**rfc1.L – Replication factor C subunit 1, Xenopus laevis**

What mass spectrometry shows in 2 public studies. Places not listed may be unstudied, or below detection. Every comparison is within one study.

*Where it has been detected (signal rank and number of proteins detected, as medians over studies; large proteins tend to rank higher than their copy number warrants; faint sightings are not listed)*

- oocytes: rank 2000 of 5100 (1 study)

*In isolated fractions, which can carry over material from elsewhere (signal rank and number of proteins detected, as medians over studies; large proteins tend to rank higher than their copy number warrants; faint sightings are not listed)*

- egg extract, chromatin: rank 100 of 1200 (1 study)

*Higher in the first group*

- chromatin-bound proteins from sperm chromatin incubated in Xenopus laevis egg extract; UV-C (2000 J/m2) treated vs untreated sperm chromatin, both in mock-depleted extract: 2.4x (n=4)